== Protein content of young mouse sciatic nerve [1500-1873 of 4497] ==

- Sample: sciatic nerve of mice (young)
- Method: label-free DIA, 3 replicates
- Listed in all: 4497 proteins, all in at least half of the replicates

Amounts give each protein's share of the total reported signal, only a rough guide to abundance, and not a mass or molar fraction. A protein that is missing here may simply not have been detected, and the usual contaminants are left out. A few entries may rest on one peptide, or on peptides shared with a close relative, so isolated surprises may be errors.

Rank,Symbol,Accession,Description,Share (ppm)
1500,Pgrmc2,Q80UU9,Membrane-associated progesterone receptor component 2,71
1501,Naga,Q9QWR8,Alpha-N-acetylgalactosaminidase,71
1502,Scrib,Q80U72,Protein scribble homolog,71
1503,Hgs,Q99LI8,Hepatocyte growth factor-regulated tyrosine kinase substrate,71
1504,Cds2,Q99L43,Phosphatidate cytidylyltransferase 2,71
1505,Cmpk2,Q3U5Q7,"UMP-CMP kinase 2, mitochondrial",71
1506,Rimkla,Q6PFX8,N-acetylaspartylglutamate synthase A,71
1507,Mapk1ip1l,Q8BH93,MAPK-interacting and spindle-stabilizing protein-like,71
1508,Rab6b,P61294,Ras-related protein Rab-6B,71
1509,Cbfb,Q08024,Core-binding factor subunit beta,71
1510,Gulp1,Q8K2A1,PTB domain-containing engulfment adapter protein 1,71
1511,Clic4,Q9QYB1,Chloride intracellular channel protein 4,71
1512,Vasp,P70460,Vasodilator-stimulated phosphoprotein,71
1513,Hacd3,Q8K2C9,Very-long-chain (3R)-3-hydroxyacyl-CoA dehydratase 3,70
1514,Plin4,O88492,Perilipin-4,70
1515,P2rx7,Q9Z1M0,P2X purinoceptor 7,70
1516,Mtch2,Q791V5,Mitochondrial carrier homolog 2,70
1517,Ndufa6,Q9CQZ5,NADH dehydrogenase [ubiquinone] 1 alpha subcomplex subunit 6,70
1518,Bcat1,P24288,"Branched-chain-amino-acid aminotransferase, cytosolic",70
1519,Aco1,P28271,Cytoplasmic aconitate hydratase,70
1520,Kank2,Q8BX02,KN motif and ankyrin repeat domain-containing protein 2,70
1521,Rps23,P62267,Small ribosomal subunit protein uS12,70
1522,Psmd4,O35226,26S proteasome non-ATPase regulatory subunit 4,70
1523,Bdh1,Q80XN0,"D-beta-hydroxybutyrate dehydrogenase, mitochondrial",70
1524,Yes1,Q04736,Tyrosine-protein kinase Yes,70
1525,P03987,P03987,Ig gamma-3 chain C region,69
1526,Matr3,Q8K310,Matrin-3,69
1527,Uqcrq,Q9CQ69,Cytochrome b-c1 complex subunit 8,69
1528,Carhsp1,Q9CR86,Calcium-regulated heat stable protein 1,69
1529,Pitpnb,P53811,Phosphatidylinositol transfer protein beta isoform,69
1530,Cops5,O35864,COP9 signalosome complex subunit 5,69
1531,Gmpr,Q9DCZ1,GMP reductase 1,69
1532,Upf1,Q9EPU0,Regulator of nonsense transcripts 1,69
1533,Cope,O89079,Coatomer subunit epsilon,68
1534,Acadsb,Q9DBL1,"Short/branched chain specific acyl-CoA dehydrogenase, mitochondrial",68
1535,Rbm14,Q8C2Q3,RNA-binding protein 14,68
1536,Selenom,Q8VHC3,Selenoprotein M,68
1537,Cd2ap,Q9JLQ0,CD2-associated protein,68
1538,Nptn,P97300,Neuroplastin,68
1539,Mpc1,P63030,Mitochondrial pyruvate carrier 1,68
1540,Ndufb6,Q3UIU2,NADH dehydrogenase [ubiquinone] 1 beta subcomplex subunit 6,68
1541,Sarnp,Q9D1J3,SAP domain-containing ribonucleoprotein,68
1542,Vps26a,P40336,Vacuolar protein sorting-associated protein 26A,68
1543,Aldh1l1,Q8R0Y6,Cytosolic 10-formyltetrahydrofolate dehydrogenase,68
1544,Ppp1r12b,Q8BG95,Protein phosphatase 1 regulatory subunit 12B,68
1545,Stx7,O70439,Syntaxin-7,68
1546,Gps1,Q99LD4,COP9 signalosome complex subunit 1,68
1547,Snu13,Q9D0T1,NHP2-like protein 1,68
1548,Cnrip1,Q5M8N0,CB1 cannabinoid receptor-interacting protein 1,68
1549,Bin1,O08539,Myc box-dependent-interacting protein 1,68
1550,Dpep1,P31428,Dipeptidase 1,67
1551,Ctnna2,Q61301,Catenin alpha-2,67
1552,Gjb1,P28230,Gap junction beta-1 protein,67
1553,Ckap4,Q8BMK4,Cytoskeleton-associated protein 4,67
1554,Gstm5,P48774,Glutathione S-transferase Mu 5,67
1555,Ces1d,Q8VCT4,Carboxylesterase 1D,67
1556,Psmd5,Q8BJY1,26S proteasome non-ATPase regulatory subunit 5,66
1557,Eif3h,Q91WK2,Eukaryotic translation initiation factor 3 subunit H,66
1558,Ppt1,O88531,Palmitoyl-protein thioesterase 1,66
1559,Tom1,O88746,Target of Myb1 membrane trafficking protein,66
1560,C8a,Q8K182,Complement component C8 alpha chain,66
1561,Nck1,Q99M51,SH2/SH3 adapter protein Nck1,66
1562,Mthfd1l,Q3V3R1,"Monofunctional C1-tetrahydrofolate synthase, mitochondrial",66
1563,Ablim2,Q8BL65,Actin-binding LIM protein 2,66
1564,H2-D1,P01899,"H-2 class I histocompatibility antigen, D-B alpha chain",66
1565,Ralb,Q9JIW9,Ras-related protein Ral-B,66
1566,Prune1,Q8BIW1,Exopolyphosphatase PRUNE1,66
1567,Brk1,Q91VR8,Protein BRICK1,66
1568,Itih4,A6X935,"Inter alpha-trypsin inhibitor, heavy chain 4",66
1569,Sh3glb1,Q9JK48,Endophilin-B1,66
1570,Ppme1,Q8BVQ5,Protein phosphatase methylesterase 1,66
1571,Pycr3,Q9DCC4,Pyrroline-5-carboxylate reductase 3,65
1572,Nfasc,Q810U3,Neurofascin,65
1573,Uqcrh,P99028,"Cytochrome b-c1 complex subunit 6, mitochondrial",65
1574,Pygm,Q9WUB3,"Glycogen phosphorylase, muscle form",65
1575,Rps10,P63325,Small ribosomal subunit protein eS10,65
1576,Actbl2,Q8BFZ3,Beta-actin-like protein 2,65
1577,Plekha4,Q8VC98,Pleckstrin homology domain-containing family A member 4,65
1578,Nedd4,P46935,E3 ubiquitin-protein ligase NEDD4,65
1579,Kars1,Q99MN1,Lysine--tRNA ligase,65
1580,Ctnnal1,O88327,Alpha-catulin,65
1581,Dnajc3,Q91YW3,DnaJ homolog subfamily C member 3,65
1582,Dnajb1,Q9QYJ3,DnaJ homolog subfamily B member 1,65
1583,Ewsr1,Q61545,RNA-binding protein EWS,65
1584,Plac8,Q9JI48,Placenta-specific gene 8 protein,65
1585,Rab22a,P35285,Ras-related protein Rab-22A,65
1586,Gpx7,Q99LJ6,Glutathione peroxidase 7,65
1587,Aldh4a1,Q8CHT0,"Delta-1-pyrroline-5-carboxylate dehydrogenase, mitochondrial",65
1588,Rap2c,Q8BU31,Ras-related protein Rap-2c,64
1589,Pdcd10,Q8VE70,Programmed cell death protein 10,64
1590,Kpna3,O35344,Importin subunit alpha-4,64
1591,Chdh,Q8BJ64,"Choline dehydrogenase, mitochondrial",64
1592,Eea1,Q8BL66,Early endosome antigen 1,64
1593,Rab11fip5,Q8R361,Rab11 family-interacting protein 5,64
1594,Dpp4,P28843,Dipeptidyl peptidase 4,64
1595,Eif3b,Q8JZQ9,Eukaryotic translation initiation factor 3 subunit B,64
1596,Septin5,Q9Z2Q6,Septin-5,64
1597,Lactb2,Q99KR3,Endoribonuclease LACTB2,63
1598,Sspn,Q62147,Sarcospan,63
1599,Cox7c,P17665,"Cytochrome c oxidase subunit 7C, mitochondrial",63
1600,Ncdn,Q9Z0E0,Neurochondrin,63
1601,Psme2,P97372,Proteasome activator complex subunit 2,63
1602,Timm10,P62073,Mitochondrial import inner membrane translocase subunit Tim10,63
1603,Stat3,P42227,Signal transducer and activator of transcription 3,63
1604,Gas7,Q60780,Growth arrest-specific protein 7,63
1605,Map2k4,P47809,Dual specificity mitogen-activated protein kinase kinase 4,63
1606,Arpc1a,Q9R0Q6,Actin-related protein 2/3 complex subunit 1A,63
1607,Wdr77,Q99J09,Methylosome protein WDR77,63
1608,Nudcd2,Q9CQ48,NudC domain-containing protein 2,63
1609,Ly6c1,P0CW02,Lymphocyte antigen 6C1,63
1610,Rpn2,Q9DBG6,Dolichyl-diphosphooligosaccharide--protein glycosyltransferase subunit 2,63
1611,Psma2,P49722,Proteasome subunit alpha type-2,63
1612,Rps27l,Q6ZWY3,Small ribosomal subunit protein eS27-like,63
1613,Mup3,P04939,Major urinary protein 3,63
1614,Iah1,Q9DB29,Isoamyl acetate-hydrolyzing esterase 1 homolog,62
1615,Mrgprf,Q8VCJ6,Mas-related G-protein coupled receptor member F,62
1616,Arpin,Q9D0A3,Arpin,62
1617,Rps26,P62855,Small ribosomal subunit protein eS26,62
1618,Phf21b,Q8C966,PHD finger protein 21B,62
1619,Itsn1,Q9Z0R4,Intersectin-1,62
1620,Fxyd2,Q04646,Sodium/potassium-transporting ATPase subunit gamma,62
1621,Itprid2,Q922B9,Protein ITPRID2,62
1622,Gda,Q9R111,Guanine deaminase,62
1623,Wnk1,P83741,Serine/threonine-protein kinase WNK1,62
1624,Kras,P32883,GTPase KRas,62
1625,Krt19,P19001,"Keratin, type I cytoskeletal 19",62
1626,Ttc1,Q91Z38,Tetratricopeptide repeat protein 1,62
1627,Ndrg4,Q8BTG7,Protein NDRG4,62
1628,Samhd1,Q60710,Deoxynucleoside triphosphate triphosphohydrolase SAMHD1,62
1629,Gna13,P27601,Guanine nucleotide-binding protein subunit alpha-13,62
1630,Sdcbp,O08992,Syntenin-1,62
1631,Des,P31001,Desmin,62
1632,Galm,Q8K157,Galactose mutarotase,61
1633,Chchd3,Q9CRB9,MICOS complex subunit Mic19,61
1634,Pdhx,Q8BKZ9,"Pyruvate dehydrogenase protein X component, mitochondrial",61
1635,Tpk1,Q9R0M5,Thiamine pyrophosphokinase 1,61
1636,Rps28,P62858,Small ribosomal subunit protein eS28,61
1637,Gstk1,Q9DCM2,Glutathione S-transferase kappa 1,61
1638,Zc2hc1a,Q8BJH1,Zinc finger C2HC domain-containing protein 1A,61
1639,Pir,Q9D711,Pirin,61
1640,Mprip,P97434,Myosin phosphatase Rho-interacting protein,61
1641,Sft2d2,Q8VD57,Vesicle transport protein SFT2B,61
1642,Dctn5,Q9QZB9,Dynactin subunit 5,61
1643,Mpi,Q924M7,Mannose-6-phosphate isomerase,61
1644,C1qbp,O35658,"Complement component 1 Q subcomponent-binding protein, mitochondrial",61
1645,Atxn2,O70305,Ataxin-2,61
1646,Opa1,P58281,"Dynamin-like GTPase OPA1, mitochondrial",60
1647,Eif2s2,Q99L45,Eukaryotic translation initiation factor 2 subunit 2,60
1648,Cd200,O54901,OX-2 membrane glycoprotein,60
1649,Slc7a5,Q9Z127,Large neutral amino acids transporter small subunit 1,60
1650,G3bp1,P97855,Ras GTPase-activating protein-binding protein 1,60
1651,Dab2,P98078,Disabled homolog 2,60
1652,Gng3,P63216,Guanine nucleotide-binding protein G(I)/G(S)/G(O) subunit gamma-3,60
1653,Afm,O89020,Afamin,60
1654,Spag9,Q58A65,C-Jun-amino-terminal kinase-interacting protein 4,60
1655,Psme3ip1,Q91WE2,PSME3-interacting protein,60
1656,Sypl1,O09117,Synaptophysin-like protein 1,60
1657,Cntnap1,O54991,Contactin-associated protein 1,60
1658,Ufc1,Q9CR09,Ubiquitin-fold modifier-conjugating enzyme 1,60
1659,Hibch,Q8QZS1,"3-hydroxyisobutyryl-CoA hydrolase, mitochondrial",60
1660,Tpp2,Q64514,Tripeptidyl-peptidase 2,60
1661,Plscr3,Q9JIZ9,Phospholipid scramblase 3,59
1662,Ctsc,P97821,Dipeptidyl peptidase 1,59
1663,Arhgef7,Q9ES28,Rho guanine nucleotide exchange factor 7,59
1664,Pdlim1,O70400,PDZ and LIM domain protein 1,59
1665,Tsg101,Q61187,Tumor susceptibility gene 101 protein,59
1666,Pccb,Q99MN9,"Propionyl-CoA carboxylase beta chain, mitochondrial",59
1667,Atp6v1h,Q8BVE3,V-type proton ATPase subunit H,59
1668,Reep5,Q60870,Receptor expression-enhancing protein 5,59
1669,Phlda3,Q9WV95,Pleckstrin homology-like domain family A member 3,59
1670,Synj2bp,Q9D6K5,Synaptojanin-2-binding protein,59
1671,Prepl,Q8C167,Prolyl endopeptidase-like,59
1672,Tmed9,Q99KF1,Transmembrane emp24 domain-containing protein 9,59
1673,Sec13,Q9D1M0,Protein SEC13 homolog,59
1674,Sub1,P11031,Activated RNA polymerase II transcriptional coactivator p15,59
1675,Ndufab1,Q9CR21,"Acyl carrier protein, mitochondrial",59
1676,Psph,Q99LS3,Phosphoserine phosphatase,58
1677,Tmem263,Q9DAM7,Transmembrane protein 263,58
1678,Surf4,Q64310,Surfeit locus protein 4,58
1679,Ap1b1,O35643,AP-1 complex subunit beta-1,58
1680,Nradd,Q8CJ26,Death domain-containing membrane protein NRADD,58
1681,Msra,Q9D6Y7,Mitochondrial peptide methionine sulfoxide reductase,58
1682,Aarsd1,Q3THG9,Alanyl-tRNA editing protein Aarsd1,58
1683,Psmb3,Q9R1P1,Proteasome subunit beta type-3,58
1684,Ifitm3,Q9CQW9,Interferon-induced transmembrane protein 3,58
1685,Otud6b,Q8K2H2,Deubiquitinase OTUD6B,58
1686,Pip4k2a,O70172,Phosphatidylinositol 5-phosphate 4-kinase type-2 alpha,58
1687,Pfdn6,Q03958,Prefoldin subunit 6,58
1688,Ebp,P70245,"3-beta-hydroxysteroid-Delta(8),Delta(7)-isomerase",58
1689,Pip5k1b,P70181,Phosphatidylinositol 4-phosphate 5-kinase type-1 beta,58
1690,Chp1,P61022,Calcineurin B homologous protein 1,58
1691,Pdlim2,Q8R1G6,PDZ and LIM domain protein 2,58
1692,Hepacam,Q640R3,Hepatic and glial cell adhesion molecule,58
1693,RtcA,Q9D7H3,RNA 3'-terminal phosphate cyclase,57
1694,Myh11,O08638,Myosin-11,57
1695,Twf2,Q9Z0P5,Twinfilin-2,57
1696,Fis1,Q9CQ92,Mitochondrial fission 1 protein,57
1697,Fn3krp,Q8K274,Ketosamine-3-kinase,57
1698,Ndufa12,Q7TMF3,NADH dehydrogenase [ubiquinone] 1 alpha subcomplex subunit 12,57
1699,Fxr2,Q9WVR4,RNA-binding protein FXR2,57
1700,Safb,D3YXK2,Scaffold attachment factor B1,57
1701,Isoc1,Q91V64,Isochorismatase domain-containing protein 1,57
1702,Eif3a,P23116,Eukaryotic translation initiation factor 3 subunit A,57
1703,Abhd12,Q99LR1,Lysophosphatidylserine lipase ABHD12,56
1704,Enah,Q03173,Protein enabled homolog,56
1705,Cntn2,Q61330,Contactin-2,56
1706,Tprg1l,Q9DBS2,Tumor protein p63-regulated gene 1-like protein,56
1707,Prkca,P20444,Protein kinase C alpha type,56
1708,Ubl5,Q9EPV8,Ubiquitin-like protein 5,56
1709,Tmem43,Q9DBS1,Transmembrane protein 43,56
1710,Dhrs4,Q99LB2,Dehydrogenase/reductase SDR family member 4,56
1711,Dnttip2,Q8R2M2,Deoxynucleotidyltransferase terminal-interacting protein 2,56
1712,Ykt6,Q9CQW1,Synaptobrevin homolog YKT6,56
1713,Gpsm1,Q6IR34,G-protein-signaling modulator 1,56
1714,Hsd17b8,P50171,(3R)-3-hydroxyacyl-CoA dehydrogenase,56
1715,Vamp5,Q9Z2P8,Vesicle-associated membrane protein 5,56
1716,Col11a1,Q61245,Collagen alpha-1(XI) chain,56
1717,Psmb7,P70195,Proteasome subunit beta type-7,56
1718,Dst,Q91ZU6,Dystonin,56
1719,Adprh,P54923,ADP-ribosylhydrolase ARH1,56
1720,Rhob,P62746,Rho-related GTP-binding protein RhoB,56
1721,Ufm1,P61961,Ubiquitin-fold modifier 1,56
1722,Rnf7,Q9WTZ1,RING-box protein 2,56
1723,Urm1,Q9D2P4,Ubiquitin-related modifier 1,56
1724,Abca6,Q8K441,ATP-binding cassette sub-family A member 6,56
1725,Snrpa,Q62189,U1 small nuclear ribonucleoprotein A,56
1726,App,P12023,Amyloid-beta precursor protein,55
1727,Cpped1,Q8BFS6,Serine/threonine-protein phosphatase CPPED1,55
1728,C9,P06683,Complement component C9,55
1729,Ppp1cc,P63087,Serine/threonine-protein phosphatase PP1-gamma catalytic subunit,55
1730,C1qb,P14106,Complement C1q subcomponent subunit B,55
1731,Shroom2,A2ALU4,Protein Shroom2,55
1732,Kif1a,P33173,Kinesin-like protein KIF1A,55
1733,Rps29,P62274,Small ribosomal subunit protein uS14,55
1734,Nedd4l,Q8CFI0,E3 ubiquitin-protein ligase NEDD4-like,55
1735,Lancl1,O89112,Glutathione S-transferase LANCL1,55
1736,Csnk2b,P67871,Casein kinase II subunit beta,55
1737,Trappc2l,Q9JME7,Trafficking protein particle complex subunit 2-like protein,55
1738,Vps26b,Q8C0E2,Vacuolar protein sorting-associated protein 26B,55
1739,Mpst,Q99J99,3-mercaptopyruvate sulfurtransferase,55
1740,Ethe1,Q9DCM0,"Persulfide dioxygenase ETHE1, mitochondrial",55
1741,Smtn,Q921U8,Smoothelin,55
1742,Lztfl1,Q9JHQ5,Leucine zipper transcription factor-like protein 1,55
1743,Bphl,Q8R164,Serine hydrolase BPHL,55
1744,Gls,D3Z7P3,"Glutaminase kidney isoform, mitochondrial",55
1745,Sec31a,Q3UPL0,Protein transport protein Sec31A,55
1746,Eif4a3,Q91VC3,Eukaryotic initiation factor 4A-III,55
1747,Cox17,P56394,Cytochrome c oxidase copper chaperone,55
1748,Gspt1,Q8R050,Eukaryotic peptide chain release factor GTP-binding subunit ERF3A,55
1749,Guk1,Q64520,Guanylate kinase,55
1750,Eprs1,Q8CGC7,Bifunctional glutamate/proline--tRNA ligase,54
1751,Pbdc1,Q9D0B6,Protein PBDC1,54
1752,Ctsa,P16675,Lysosomal protective protein,54
1753,Camk1d,Q8BW96,Calcium/calmodulin-dependent protein kinase type 1D,54
1754,Map1s,Q8C052,Microtubule-associated protein 1S,54
1755,Rab35,Q6PHN9,Ras-related protein Rab-35,54
1756,Snx27,Q3UHD6,Sorting nexin-27,54
1757,Smoc2,Q8CD91,SPARC-related modular calcium-binding protein 2,54
1758,Cnpy4,Q8BQ47,Protein canopy homolog 4,54
1759,Ccz1,Q8C1Y8,Vacuolar fusion protein CCZ1 homolog,54
1760,Strn4,P58404,Striatin-4,54
1761,Pttg1ip,Q8R143,Pituitary tumor-transforming gene 1 protein-interacting protein,54
1762,Arhgef10,Q8C033,Rho guanine nucleotide exchange factor 10,54
1763,Pakap,O54931,PALM2-AKAP2 fusion protein,54
1764,Nfs1,Q9Z1J3,Cysteine desulfurase,54
1765,Mpdz,Q8VBX6,Multiple PDZ domain protein,54
1766,Ptgr3,Q8BGC4,Prostaglandin reductase-3,53
1767,Cd34,Q64314,Hematopoietic progenitor cell antigen CD34,53
1768,Ppm1f,Q8CGA0,Protein phosphatase 1F,53
1769,Abhd4,Q8VD66,(Lyso)-N-acylphosphatidylethanolamine lipase,53
1770,Eif3c,Q8R1B4,Eukaryotic translation initiation factor 3 subunit C,53
1771,Tcea1,P10711,Transcription elongation factor A protein 1,53
1772,Prxl2a,Q9CYH2,Peroxiredoxin-like 2A,53
1773,Gfus,P23591,GDP-L-fucose synthase,53
1774,Lama5,Q61001,Laminin subunit alpha-5,53
1775,Nherf2,Q9JHL1,Na(+)/H(+) exchange regulatory cofactor NHE-RF2,53
1776,Syngr2,O55101,Synaptogyrin-2,53
1777,Ak5,Q920P5,Adenylate kinase isoenzyme 5,53
1778,Pcyt1a,P49586,Choline-phosphate cytidylyltransferase A,53
1779,Mpc2,Q9D023,Mitochondrial pyruvate carrier 2,53
1780,Cse1l,Q9ERK4,Exportin-2,53
1781,Bub3,Q9WVA3,Mitotic checkpoint protein BUB3,53
1782,Dbt,P53395,"Lipoamide acyltransferase component of branched-chain alpha-keto acid dehydrogenase complex, mitochondrial",53
1783,Vps4b,P46467,Vacuolar protein sorting-associated protein 4B,53
1784,Fsd1,Q7TPM6,Fibronectin type III and SPRY domain-containing protein 1,53
1785,Tac1,P41539,Protachykinin-1,53
1786,Sh3bgrl2,Q8BG73,SH3 domain-binding glutamic acid-rich-like protein 2,53
1787,Fhl2,O70433,Four and a half LIM domains protein 2,52
1788,Lrrc47,Q505F5,Leucine-rich repeat-containing protein 47,52
1789,Fam114a1,Q9D281,Protein Noxp20,52
1790,Dtd1,Q9DD18,D-aminoacyl-tRNA deacylase 1,52
1791,Abi2,P62484,Abl interactor 2,52
1792,Rcn2,Q8BP92,Reticulocalbin-2,52
1793,Mtch1,Q791T5,Mitochondrial carrier homolog 1,52
1794,Ppp1ca,P62137,Serine/threonine-protein phosphatase PP1-alpha catalytic subunit,52
1795,Tpr,F6ZDS4,Nucleoprotein TPR,52
1796,Trim2,Q9ESN6,Tripartite motif-containing protein 2,52
1797,Dync1i1,O88485,Cytoplasmic dynein 1 intermediate chain 1,52
1798,Ndufb7,Q9CR61,NADH dehydrogenase [ubiquinone] 1 beta subcomplex subunit 7,52
1799,Picalm,Q7M6Y3,Phosphatidylinositol-binding clathrin assembly protein,52
1800,Hint3,Q9CPS6,Adenosine 5'-monophosphoramidase HINT3,52
1801,Rpl21,O09167,Large ribosomal subunit protein eL21,52
1802,Hexa,P29416,Beta-hexosaminidase subunit alpha,52
1803,Itgav,P43406,Integrin alpha-V,52
1804,Strn,O55106,Striatin,52
1805,Ssb,P32067,Lupus La protein homolog,51
1806,Gphn,Q8BUV3,Gephyrin,51
1807,Denr,Q9CQJ6,Density-regulated protein,51
1808,Snapin,Q9Z266,SNARE-associated protein Snapin,51
1809,Cd36,Q08857,Platelet glycoprotein 4,51
1810,Caprin1,Q60865,Caprin-1,51
1811,Ssr4,Q62186,Translocon-associated protein subunit delta,51
1812,Sacm1l,Q9EP69,Phosphatidylinositol-3-phosphatase SAC1,51
1813,Pycr2,Q922Q4,Pyrroline-5-carboxylate reductase 2,51
1814,Znf207,Q9JMD0,BUB3-interacting and GLEBS motif-containing protein ZNF207,51
1815,Cops2,P61202,COP9 signalosome complex subunit 2,51
1816,Ggct,Q9D7X8,Gamma-glutamylcyclotransferase,51
1817,Mical1,Q8VDP3,[F-actin]-monooxygenase MICAL1,51
1818,Atp6v0d1,P51863,V-type proton ATPase subunit d 1,51
1819,Cd163,Q2VLH6,Scavenger receptor cysteine-rich type 1 protein M130,51
1820,Steap3,Q8CI59,Metalloreductase STEAP3,51
1821,Mme,Q61391,Neprilysin,51
1822,Rbx1,P62878,E3 ubiquitin-protein ligase RBX1,51
1823,Ggact,Q923B0,Gamma-glutamylaminecyclotransferase,51
1824,Afap1l2,Q5DTU0,Actin filament-associated protein 1-like 2,51
1825,Them5,Q9CQJ0,Acyl-coenzyme A thioesterase THEM5,51
1826,Tsnax,Q9QZE7,Translin-associated protein X,51
1827,Kifbp,Q6ZPU9,KIF-binding protein,51
1828,Slc12a2,P55012,Solute carrier family 12 member 2,50
1829,Enoph1,Q8BGB7,Enolase-phosphatase E1,50
1830,Tra2b,P62996,Transformer-2 protein homolog beta,50
1831,Cyfip1,Q7TMB8,Cytoplasmic FMR1-interacting protein 1,50
1832,Plcd1,Q8R3B1,"1-phosphatidylinositol 4,5-bisphosphate phosphodiesterase delta-1",50
1833,Nipsnap3b,Q9CQE1,Protein NipSnap homolog 3B,50
1834,Matn2,O08746,Matrilin-2,50
1835,Nde1,Q9CZA6,Nuclear distribution protein nudE homolog 1,50
1836,Cr1l,Q64735,Complement component receptor 1-like protein,50
1837,Arg1,Q61176,Arginase-1,50
1838,Mcts1,Q9DB27,Malignant T-cell-amplified sequence 1,50
1839,Triobp,Q99KW3,TRIO and F-actin-binding protein,50
1840,Plp2,Q9R1Q7,Proteolipid protein 2,49
1841,Chchd2,Q9D1L0,Coiled-coil-helix-coiled-coil-helix domain-containing protein 2,49
1842,Htra2,Q9JIY5,"Serine protease HTRA2, mitochondrial",49
1843,Ldb3,Q9JKS4,LIM domain-binding protein 3,49
1844,Sgo2a,Q7TSY8,Shugoshin 2A,49
1845,Rpl10a,P53026,Large ribosomal subunit protein uL1,49
1846,Lsm7,Q9CQQ8,U6 snRNA-associated Sm-like protein LSm7,49
1847,Ndufb8,Q9D6J5,"NADH dehydrogenase [ubiquinone] 1 beta subcomplex subunit 8, mitochondrial",49
1848,Mrc1,Q61830,Macrophage mannose receptor 1,49
1849,Snx7,Q9CY18,Sorting nexin-7,49
1850,Rai14,Q9EP71,Ankycorbin,49
1851,Cd44,P15379,CD44 antigen,49
1852,Lypla2,Q9WTL7,Acyl-protein thioesterase 2,49
1853,Mcpt4,P21812,Mast cell protease 4,49
1854,Cenpv,Q9CXS4,Centromere protein V,49
1855,Nhlrc2,Q8BZW8,NHL repeat-containing protein 2,49
1856,Mesd,Q9ERE7,LRP chaperone MESD,49
1857,Nrip2,Q9JHR9,Nuclear receptor-interacting protein 2,49
1858,Mtco1,P00397,Cytochrome c oxidase subunit 1,49
1859,Gaa,P70699,Lysosomal alpha-glucosidase,49
1860,Vps25,Q9CQ80,Vacuolar protein-sorting-associated protein 25,49
1861,Copb2,O55029,Coatomer subunit beta',49
1862,Septin6,Q9R1T4,Septin-6,49
1863,Raly,Q64012,RNA-binding protein Raly,48
1864,Stt3a,P46978,Dolichyl-diphosphooligosaccharide--protein glycosyltransferase subunit STT3A,48
1865,Appl1,Q8K3H0,DCC-interacting protein 13-alpha,48
1866,Uba2,Q9Z1F9,SUMO-activating enzyme subunit 2,48
1867,Csf1r,P09581,Macrophage colony-stimulating factor 1 receptor,48
1868,Acss2,Q9QXG4,"Acetyl-coenzyme A synthetase, cytoplasmic",48
1869,Chmp1b2,Q9CQD4,Charged multivesicular body protein 1B2,48
1870,Nudt4,Q8R2U6,Diphosphoinositol polyphosphate phosphohydrolase 2,48
1871,Tsc22d3,Q9Z2S7,TSC22 domain family protein 3,48
1872,Rnf14,Q9JI90,E3 ubiquitin-protein ligase RNF14,48
1873,S100a1,P56565,Protein S100-A1,48